Ogdh, 2-oxoglutarate dehydrogenase in Cricetulus griseus [A0A061IR32]

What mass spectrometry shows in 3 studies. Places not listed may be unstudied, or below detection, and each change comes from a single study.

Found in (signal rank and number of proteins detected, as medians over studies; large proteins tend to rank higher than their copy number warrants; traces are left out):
CHO cells — rank 290 of 1100 (1 study)
CHO-K1 cells — rank 340 of 820 (2 studies, 180 to 500)

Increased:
CHO DP-12 cells in fed-batch suspension culture, day 6; concentrated feed (hyperosmolality) vs control medium addition, day 6: 1.6× (n=4)